Title: Gallus gallus VPS13A (Uncharacterized protein) [A0A1D5PJI9]

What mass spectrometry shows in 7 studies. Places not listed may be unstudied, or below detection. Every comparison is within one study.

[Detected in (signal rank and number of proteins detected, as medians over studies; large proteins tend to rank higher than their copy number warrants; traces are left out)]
* bursa of Fabricius (Gallus gallus with Reticuloendotheliosis virus) [#1500 of 5600 (1 study)]
* DT40 cells [#2600 of 5100 (2 studies, 2300 to 2800)]
* liver [#3200 of 5300 (1 study)]
* brain [#4300 of 6300 (1 study)]

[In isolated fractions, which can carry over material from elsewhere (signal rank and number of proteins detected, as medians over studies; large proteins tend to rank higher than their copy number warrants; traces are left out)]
* pectoralis major muscle, sarcoplasmic reticulum [#280 of 1700 (1 study)]

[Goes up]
* day 15 vs day 1 of chondrogenic culture — chondrogenic micromass cultures from chicken embryonic limb bud chondroprogenitor cells — 1.5× (n=3)
* day 6 vs day 1 of chondrogenic culture — chondrogenic micromass cultures from chicken embryonic limb bud chondroprogenitor cells — 1.7× (n=3)